**Catsperg2 (Cation channel sperm-associated auxiliary subunit gamma 2) in Mus musculus [C6KI89]**

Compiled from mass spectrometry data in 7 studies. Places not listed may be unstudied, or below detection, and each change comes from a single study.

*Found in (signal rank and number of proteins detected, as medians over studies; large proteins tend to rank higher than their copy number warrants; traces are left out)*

sperm | #1200 of 4600 (2 studies, 1000 to 1300)
round spermatids | #2300 of 6100 (2 studies, 2100 to 2400)
testis | #2800 of 5200 (3 studies, 1100 to 2900)

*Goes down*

round spermatids vs late diplotene spermatocytes — sorted male germ cells from mouse testis — 1.5× (n=3)